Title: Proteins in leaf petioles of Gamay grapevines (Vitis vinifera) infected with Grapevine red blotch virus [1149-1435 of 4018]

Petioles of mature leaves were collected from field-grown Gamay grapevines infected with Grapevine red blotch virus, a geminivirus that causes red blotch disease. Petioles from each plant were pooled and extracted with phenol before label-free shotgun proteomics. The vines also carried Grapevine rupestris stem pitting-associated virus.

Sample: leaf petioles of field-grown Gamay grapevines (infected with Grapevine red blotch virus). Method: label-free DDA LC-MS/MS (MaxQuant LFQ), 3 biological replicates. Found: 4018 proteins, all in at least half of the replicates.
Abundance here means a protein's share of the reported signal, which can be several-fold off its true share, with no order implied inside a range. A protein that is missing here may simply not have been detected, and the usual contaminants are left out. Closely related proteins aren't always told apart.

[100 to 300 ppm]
  Selenoprotein H (VITISV_008125)
  C2 domain-containing protein (VITISV_031706)
  Eukaryotic translation initiation factor 3 subunit E (VIT_00s0252g00070)
  60S ribosomal protein L32-1 (VIT_00s0260g00080)
  Vesicle-associated membrane protein 726 (VIT_01s0011g01660)
  UspA domain-containing protein (VIT_04s0079g00610)
  Small ribosomal subunit protein bS1c (VIT_05s0077g00450)
  60S ribosomal protein L26-1 (VIT_07s0129g00090)
  RanBD1 domain-containing protein (VIT_09s0002g04830)
  X8 domain-containing protein (VIT_10s0003g02720)
  Obg-like ATPase 1 (VIT_10s0003g05020)
  Succinate--CoA ligase (VIT_10s0042g00950)
  Thioredoxin domain-containing protein (VIT_10s0597g00030)
  DRT100-like protein (VIT_13s0064g01260)
  Sec16 Sec23-binding domain-containing protein (VIT_13s0158g00140)
  Ras-related protein RABB1b (VIT_14s0066g00180)
  PPIase cyclophilin-type domain-containing protein (VIT_17s0000g04270)
  Glycoside hydrolase family 5 domain-containing protein (VIT_19s0014g02860)
  Protein Ycf2 (ycf2-A)

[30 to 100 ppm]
  ATPase subunit 8 (atp8)
  ATP synthase epsilon chain, chloroplastic (atpE)
  Uncharacterized protein (nuoI)
  Pyruvate decarboxylase 1 (PDC1)
  Bet v I/Major latex protein domain-containing protein (pr10.7)
  Photosystem II reaction center protein H (psbH)
  phosphoribosylformylglycinamidine cyclo-ligase (VITISV_002057)
  Transmembrane 9 superfamily member (VITISV_004804)
  DNA/RNA-binding protein Alba-like domain-containing protein (VITISV_004987)
  Mitochondrial import receptor subunit TOM9-2 (VITISV_006999)
  T-complex protein 1 subunit delta (VITISV_008621)
  FAS1 domain-containing protein (VITISV_012919)
  Glycine-rich protein 2 (VITISV_018906)
  DUF7705 domain-containing protein (VITISV_019701)
  Caffeoyl-CoA O-methyltransferase (VITISV_021020)
  ATP-dependent Clp protease proteolytic subunit (VITISV_024612)
  25.3 kDa vesicle transport protein (VITISV_027247)
  Dirigent protein (VITISV_029647)
  Amidase domain-containing protein (VITISV_029831)
  Thioredoxin M-type, chloroplastic (VITISV_030009)
  Uncharacterized protein (VITISV_030012)
  C2 domain-containing protein (VITISV_030148)
  PsbP C-terminal domain-containing protein (VITISV_030793)
  RRM domain-containing protein (VITISV_031100)
  GOST seven transmembrane domain-containing protein (VITISV_033728)
  Ferredoxin (VITISV_038770)
  galactinol--sucrose galactosyltransferase (VITISV_039575)
  Beta-glucosidase 44 (VITISV_040977)
  STI1 domain-containing protein (VITISV_043507)
  alpha-glucosidase (VITISV_043773)
  Cyanobacterial aminoacyl-tRNA synthetase CAAD domain-containing protein (VIT_00s0199g00150)
  Beta-glucosidase (VIT_00s0220g00070)
  Membrane protein of ER body-like protein (VIT_00s0267g00030)
  NAD(P)H dehydrogenase (quinone) (VIT_00s0274g00090)
  Calnexin-like 1 (VIT_00s0283g00030)
  O-fucosyltransferase family protein (VIT_00s0299g00070)
  Secretory carrier-associated membrane protein (VIT_00s0301g00030)
  Alpha-galactosidase (VIT_00s0375g00030)
  Fibronectin type III-like domain-containing protein (VIT_00s0415g00080)
  Non-classical arabinogalactan protein 31 (VIT_00s0527g00030)
  ADP-ribosylation factor-like protein 8a (VIT_00s0601g00030)
  Small ribosomal subunit protein uS5 C-terminal domain-containing protein (VIT_00s0838g00020)
  Histone H2A (VIT_00s0868g00020)
  GTP-binding protein YPTM2 (VIT_00s1372g00020)
  Purple acid phosphatase (VIT_01s0011g00470)
  Carboxypeptidase (VIT_01s0011g02030)
  FAD-binding FR-type domain-containing protein (VIT_01s0011g04500)
  Glutamate decarboxylase (VIT_01s0011g06610)
  Germin-like protein (VIT_01s0026g00970)
  Uncharacterized protein (VIT_01s0026g02110)
  Glycoside hydrolase family 5 domain-containing protein (VIT_01s0137g00430)
  Cytochrome b-c1 complex subunit Rieske, mitochondrial (VIT_01s0150g00160)
  Uncharacterized protein (VIT_01s0150g00280)
  Xyloglucan endotransglucosylase/hydrolase (VIT_01s0150g00460)
  Rhamnogalacturonase A/B/Epimerase-like pectate lyase domain-containing protein (VIT_02s0025g01330)
  Dynamin-related protein 5A (VIT_02s0025g01570)
  Uncharacterized protein (VIT_02s0025g03270)
  Tubulin beta chain (VIT_02s0025g03540)
  RanBD1 domain-containing protein (VIT_02s0025g04500)
  Uncharacterized protein (VIT_02s0025g04610)
  23.6 kDa heat shock protein, mitochondrial (VIT_02s0154g00480)
  Glycine cleavage system H protein (VIT_03s0017g01700)
  Dynamin-related protein 3A (VIT_03s0038g00970)
  EF-hand domain-containing protein (VIT_03s0038g01380)
  Translocon-associated protein subunit alpha (VIT_03s0038g01820)
  Expansin-like A2 (VIT_03s0038g03430)
  SSD domain-containing protein (VIT_03s0038g03730)
  Alpha-amylase (VIT_03s0063g00400)
  Alpha/beta hydrolase fold-3 domain-containing protein (VIT_03s0063g00830)
  Proline iminopeptidase (VIT_03s0088g01170)
  Mitochondrial import receptor subunit TOM40-1 (VIT_03s0097g00590)
  RanBD1 domain-containing protein (VIT_04s0008g01410)
  RNA helicase (VIT_04s0008g05330)
  ER membrane protein complex subunit 7 beta-sandwich domain-containing protein (VIT_04s0008g06490)
  protein-serine/threonine phosphatase (VIT_04s0008g06720)
  ER membrane protein complex subunit 4 (VIT_04s0008g06880)
  Isopentenyl diphosphate isomerase II(IPI2) (VIT_04s0023g00600)
  NAD(P)H dehydrogenase (quinone) (VIT_04s0023g01320)
  GDP-mannose 4,6-dehydratase (VIT_04s0023g03170)
  Alpha-mannosidase (VIT_04s0023g03650)
  Proteasome subunit alpha type (VIT_04s0023g03690)
  L-ascorbate peroxidase (VIT_04s0023g03750)
  RRM domain-containing protein (VIT_04s0044g01140)
  Sucrose synthase (VIT_04s0079g00230)
  Ubiquitin-like domain-containing protein (VIT_04s0210g00220)
  Prefoldin subunit 2 (VIT_05s0020g03500)
  Pectate lyase (VIT_05s0051g00590)
  dihydrolipoyl dehydrogenase (VIT_05s0077g01210)
  small monomeric GTPase (VIT_05s0077g01230)
  Importin subunit alpha (VIT_05s0077g01430)
  Large ribosomal subunit protein uL15/eL18 domain-containing protein (VIT_05s0077g02070)
  Rhodanese domain-containing protein (VIT_05s0094g00820)
  RRM domain-containing protein (VIT_05s0102g01160)
  RGS1-HXK1-interacting protein 1 (VIT_06s0004g00100)
  Bifunctional inhibitor/plant lipid transfer protein/seed storage helical domain-containing protein (VIT_06s0004g00880)
  Protein disulfide-isomerase (VIT_06s0004g02890)
  ADF-H domain-containing protein (VIT_06s0004g04280)
  UDP-glucuronate decarboxylase (VIT_06s0004g04390)
  Outer envelope pore protein 16, chloroplastic (VIT_06s0004g04700)
  Maternal effect embryo arrest 59 (VIT_06s0004g05960)
  Clathrin heavy chain (VIT_06s0004g06860)
  Gamma-interferon-inducible lysosomal thiol reductase (VIT_06s0004g07110)
  PX domain-containing protein (VIT_06s0004g07430)
  Protein groES (VIT_06s0009g02550)
  4-coumarate--CoA ligase-like 7 (VIT_06s0061g00450)
  Large ribosomal subunit protein bL9c (VIT_06s0061g00770)
  Carboxypeptidase (VIT_06s0061g00890)
  Protein suppressor of K(+) transport growth defect 1 (VIT_06s0080g00160)
  Nicalin (VIT_06s0080g00880)
  caffeoyl-CoA O-methyltransferase (VIT_07s0031g00350)
  SAM domain-containing protein (VIT_07s0095g00730)
  Histone H2A (VIT_07s0104g00970)
  MPN domain-containing protein (VIT_07s0104g01080)
  Extradiol ring-cleavage dioxygenase (VIT_07s0130g00250)
  protein-serine/threonine phosphatase (VIT_07s0141g00040)
  Arf-GAP domain-containing protein (VIT_08s0007g00010)
  TOG domain-containing protein (VIT_08s0007g00740)
  Thaumatin-like protein (VIT_08s0007g00760)
  PI31 proteasome regulator N-terminal domain-containing protein (VIT_08s0007g01340)
  Tubulin beta chain (VIT_08s0007g01630)
  Lysosomal Pro-X carboxypeptidase (VIT_08s0007g02800)
  AB hydrolase-1 domain-containing protein (VIT_08s0007g03010)
  Small nuclear ribonucleoprotein G (VIT_08s0007g03130)
  monodehydroascorbate reductase (NADH) (VIT_08s0007g03610)
  Uncharacterized protein (VIT_08s0007g03770)
  FAD-binding PCMH-type domain-containing protein (VIT_08s0007g05710)
  Calcineurin-like phosphoesterase domain-containing protein (VIT_08s0007g05970)
  Dirigent protein (VIT_08s0007g06910)
  Uncharacterized protein (VIT_08s0007g07350)
  CCT-theta (VIT_08s0007g07460)
  RRM domain-containing protein (VIT_08s0032g01180)
  Peroxidase (VIT_08s0040g02200)
  ADF-H domain-containing protein (VIT_08s0040g03360)
  Protein kinase domain-containing protein (VIT_09s0002g00150)
  RNA helicase (VIT_09s0002g01760)
  Beta-galactosidase (VIT_09s0002g02290)
  PRA1 family protein (VIT_09s0002g02400)
  RuBisCO large subunit-binding protein subunit beta, chloroplastic (VIT_09s0002g03930)
  Ribosomal protein L37 (VIT_09s0002g04440)
  Translation machinery-associated protein 7 (VIT_09s0002g04520)
  DNA/RNA-binding protein Alba-like domain-containing protein (VIT_09s0002g06460)
  acetylornithine transaminase (VIT_09s0002g08670)
  DUF7906 domain-containing protein (VIT_09s0070g00370)
  pyruvate decarboxylase (VIT_10s0003g00990)
  GBF-interacting protein 1 N-terminal domain-containing protein (VIT_10s0003g02740)
  26S proteasome non-ATPase regulatory subunit 1 homolog (VIT_10s0042g00800)
  non-specific serine/threonine protein kinase (VIT_10s0116g01800)
  Ubiquinone biosynthesis protein (VIT_11s0016g00760)
  Subtilisin-like protease SBT1.8 (VIT_11s0016g00960)
  Acetyltransferase component of pyruvate dehydrogenase complex (VIT_11s0016g01870)
  Serine aminopeptidase S33 domain-containing protein (VIT_11s0016g02080)
  Saposin B-type domain-containing protein (VIT_11s0016g02520)
  lactoylglutathione lyase (VIT_11s0016g03440)
  Transmembrane 9 superfamily member (VIT_11s0037g00210)
  Heat shock 70 kDa protein (VIT_11s0037g00510)
  Serine carboxypeptidase-like 18 (VIT_11s0052g00750)
  4-coumarate--CoA ligase (VIT_11s0052g01090)
  Large ribosomal subunit protein eL14 domain-containing protein (VIT_11s0118g00670)
  Transmembrane 9 superfamily member (VIT_11s0149g00030)
  T-complex protein 1 subunit epsilon (VIT_12s0028g00350)
  PPM-type phosphatase domain-containing protein (VIT_12s0028g00410)
  Reticulon-like protein (VIT_12s0028g01090)
  phosphoenolpyruvate carboxylase (VIT_12s0028g02180)
  Ras-related protein Rab11B (VIT_12s0028g02650)
  26S proteasome non-ATPase regulatory subunit 2 homolog (VIT_12s0028g03130)
  protein-serine/threonine phosphatase (VIT_12s0028g03310)
  Protein thylakoid formation 1, chloroplastic (VIT_12s0057g00020)
  RIN4 pathogenic type III effector avirulence factor Avr cleavage site domain-containing protein (VIT_12s0057g01210)
  AMP-dependent synthetase/ligase domain-containing protein (VIT_12s0057g01270)
  O-fucosyltransferase family protein (VIT_12s0057g01310)
  AB hydrolase-1 domain-containing protein (VIT_12s0059g00230)
  L-ascorbate oxidase-like (VIT_12s0059g00770)
  Endoplasmic reticulum transmembrane protein (VIT_12s0059g00810)
  Fatty acid hydroperoxide lyase 1 (VIT_12s0059g01060)
  Small ubiquitin-related modifier (VIT_12s0059g01310)
  Triosephosphate isomerase, cytosolic (VIT_13s0019g01090)
  K Homology domain-containing protein (VIT_13s0019g05360)
  Protein RETICULATA-related 4, chloroplastic (VIT_13s0064g00160)
  Ribosomal protein (VIT_13s0064g00170)
  DUF642 domain-containing protein (VIT_13s0064g00460)
  Thioredoxin-like protein Clot (VIT_13s0064g01450)
  Phosphoinositide phospholipase C (VIT_13s0067g00900)
  Amidohydrolase 3 domain-containing protein (VIT_13s0067g02940)
  glutathione transferase (VIT_13s0067g03470)
  ABC transporter domain-containing protein (VIT_13s0084g00110)
  Scaffold protein Nfu/NifU N-terminal domain-containing protein (VIT_13s0106g00620)
  ACT domain-containing protein ACR (VIT_13s0147g00220)
  SUN domain-containing protein (VIT_13s0175g00100)
  glucan endo-1,3-beta-D-glucosidase (VIT_14s0006g00520)
  fructokinase (VIT_14s0006g01410)
  T-complex protein 1 subunit zeta 1 (VIT_14s0006g03200)
  Acyl carrier protein (VIT_14s0030g00740)
  Protein SIEVE ELEMENT OCCLUSION B (VIT_14s0066g00100)
  RRM domain-containing protein (VIT_14s0066g00480)
  Isocitrate dehydrogenase (VIT_14s0066g00950)
  50S ribosomal protein L12, chloroplastic (VIT_14s0066g01110)
  TOG domain-containing protein (VIT_14s0066g01460)
  Ribonuclease (VIT_14s0068g00720)
  Alpha-mannosidase (VIT_14s0068g01120)
  Translocon-associated protein subunit beta (VIT_14s0068g01370)
  Prefoldin subunit 4 (VIT_14s0081g00080)
  DUF7906 domain-containing protein (VIT_14s0108g00060)
  V-type proton ATPase subunit (VIT_14s0108g00080)
  Expansin (VIT_14s0108g01020)
  K Homology domain-containing protein (VIT_14s0108g01040)
  Phytocyanin domain-containing protein (VIT_14s0108g01320)
  T4P13.26 protein (VIT_14s0108g01440)
  Clp R domain-containing protein (VIT_14s0108g01500)
  Ribulose-phosphate 3-epimerase (VIT_14s0171g00130)
  Succinate dehydrogenase [ubiquinone] iron-sulfur subunit, mitochondrial (VIT_14s0219g00150)
  Uncharacterized protein (VIT_15s0021g00540)
  10 kDa chaperonin 1, chloroplastic (VIT_15s0021g00830)
  GDSL esterase/lipase (VIT_15s0046g01450)
  50S ribosomal protein L21, chloroplastic (VIT_15s0046g02910)
  AT-hook motif nuclear-localized protein (VIT_15s0046g02930)
  C2 domain-containing protein (VIT_15s0046g03030)
  acetyl-CoA carboxytransferase (VIT_15s0046g03340)
  Subtilisin-like protease SBT4.14 (VIT_15s0048g01210)
  Uncharacterized protein (VIT_15s0048g02980)
  Probable glucan 1,3-alpha-glucosidase (VIT_16s0039g01030)
  Tripeptidyl-peptidase 2 (VIT_16s0050g00490)
  BAHD acyltransferase DCR (VIT_16s0050g00830)
  UBA domain-containing protein (VIT_16s0050g02450)
  Large ribosomal subunit protein uL6 alpha-beta domain-containing protein (VIT_16s0098g00730)
  NAC-A/B domain-containing protein (VIT_16s0098g00830)
  Cytochrome b5 heme-binding domain-containing protein (VIT_16s0098g01230)
  Vacuolar protein sorting-associated protein 26A (VIT_16s0098g01270)
  RRM domain-containing protein (VIT_16s0098g01370)
  Pectinesterase (VIT_16s0098g01900)
  L-idonate 5-dehydrogenase (VIT_16s0100g00290)
  glycine--tRNA ligase (VIT_17s0000g00160)
  glutamate-1-semialdehyde 2,1-aminomutase (VIT_17s0000g00900)
  Putative aspartyl aminopeptidase (VIT_17s0000g01740)
  G3BP-like protein (VIT_17s0000g05240)
  E2 ubiquitin-conjugating enzyme (VIT_17s0000g05820)
  TCP domain-containing protein (VIT_17s0000g06020)
  Heparanase-like protein 1 (VIT_17s0000g06880)
  T-complex protein 1 subunit gamma (VIT_17s0000g08170)
  Heme-binding protein 2 (VIT_17s0000g08830)
  Protein-L-isoaspartate O-methyltransferase (VIT_17s0000g09690)
  Protein SIEVE ELEMENT OCCLUSION B (VIT_17s0000g09700)
  peptide-methionine (S)-S-oxide reductase (VIT_17s0000g09780)
  26S proteasome regulatory subunit RPN7 (VIT_17s0000g10250)
  TOM1-like protein 4 (VIT_18s0001g01180)
  Endoplasmic reticulum-Golgi intermediate compartment protein 3 (VIT_18s0001g05270)
  Mitochondrial cytochrome c (VIT_18s0001g05810)
  Xylulose kinase (VIT_18s0001g08260)
  Peptidase S9 prolyl oligopeptidase catalytic domain-containing protein (VIT_18s0001g11150)
  Small ribosomal subunit protein uS9c (VIT_18s0001g11750)
  MHD domain-containing protein (VIT_18s0001g13000)
  alcohol dehydrogenase (VIT_18s0001g15410)
  Fructose-1,6-bisphosphatase, cytosolic (VIT_18s0072g00770)
  Complex III subunit VI (VIT_18s0072g00810)
  J domain-containing protein (VIT_18s0122g00050)
  Small ribosomal subunit protein bS20c (VIT_19s0014g02230)
  Probable bifunctional methylthioribulose-1-phosphate dehydratase/enolase-phosphatase E1 1 (VIT_19s0014g02480)
  Vesicle-fusing ATPase (VIT_19s0014g02750)
  KOW domain-containing protein (VIT_19s0014g04970)
  FAS1 domain-containing protein (VIT_19s0015g00530)
  GOLD domain-containing protein (VIT_19s0015g00700)
  MPN domain-containing protein (VIT_19s0015g00910)
  THAP4-like heme-binding domain-containing protein (VIT_19s0085g01130)
  Uncharacterized protein (VIT_19s0090g00410)
  glycerophosphodiester phosphodiesterase (VIT_19s0090g01490)
  C2 domain-containing protein (VIT_19s0090g01610)
  persulfide dioxygenase (VIT_19s0135g00060)
  Phytocyanin domain-containing protein (VIT_19s0177g00200)
  Glycosyltransferase (VvGT6)